**Chaetomium thermophilum CTHT_0025710 – E3 ubiquitin protein ligase**

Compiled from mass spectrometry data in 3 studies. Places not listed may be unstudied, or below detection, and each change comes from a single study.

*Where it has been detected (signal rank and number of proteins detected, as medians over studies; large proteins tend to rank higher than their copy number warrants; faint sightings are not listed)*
- mycelium; rank 660 of 3700 (1 study)
- cultured cells; rank 1200 of 5000 (1 study)

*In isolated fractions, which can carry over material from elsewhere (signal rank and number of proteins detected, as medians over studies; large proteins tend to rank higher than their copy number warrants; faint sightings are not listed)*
- cultured cells, high-molecular-weight SEC fractions; rank 500 of 3000 (1 study)